ina-1 Integrin alpha ina-1, Caenorhabditis elegans

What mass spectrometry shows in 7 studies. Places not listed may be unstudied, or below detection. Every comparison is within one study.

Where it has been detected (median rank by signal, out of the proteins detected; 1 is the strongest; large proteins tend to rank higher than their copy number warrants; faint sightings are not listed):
- young adult | #2500 of 5200 (2 studies, 2400 to 2700)
- whole animal | #3600 of 6000 (1 study)
- L4 larva | #3600 of 6000 (1 study)
- whole body | #3600 of 5300 (2 studies)

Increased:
- insoluble protein aggregates from Caenorhabditis elegans | day 6 vs day 0, wild type | 3.2× (n=3)
- whole Caenorhabditis elegans worms | ufd-3 mutant vs wild type | 1.8× (n=3)
- whole adult Caenorhabditis elegans worms fed E. coli HT115 | adult day 12 vs adult day 2, both control RNAi | 1.6× (n=5)